A0A3Q2I854 IF rod domain-containing protein in Equus caballus

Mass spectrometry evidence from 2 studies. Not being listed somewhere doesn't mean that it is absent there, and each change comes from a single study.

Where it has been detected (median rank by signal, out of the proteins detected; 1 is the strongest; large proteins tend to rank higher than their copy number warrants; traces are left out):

- deep digital flexor tendon [no. 250 of 3900 (1 study)]
- superficial digital flexor tendon [no. 630 of 4600 (1 study)]
- common digital extensor tendon [no. 790 of 3800 (1 study)]
- left ventricle [no. 940 of 2700 (1 study)]
- left atrium [no. 1200 of 3100 (1 study)]
- right atrium [no. 1400 of 3000 (1 study)]

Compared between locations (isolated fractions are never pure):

- deep digital flexor tendon vs common digital extensor tendon, in Equus caballus: 3× higher (n=19)